# DOCK1 Dedicator of cytokinesis 1 in Chlorocebus sabaeus

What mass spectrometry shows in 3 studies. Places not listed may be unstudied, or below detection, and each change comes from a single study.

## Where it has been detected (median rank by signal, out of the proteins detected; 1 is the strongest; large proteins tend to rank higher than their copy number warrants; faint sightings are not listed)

* Vero E6 cells (Chlorocebus sabaeus with Severe acute respiratory syndrome coronavirus 2)	rank 2400 of 5200 (2 studies, 1600 to 3100)
* Vero E6 cells	rank 2400 of 5100 (2 studies, 1400 to 3400)
* COS-7 cells	rank 3100 of 7900 (1 study)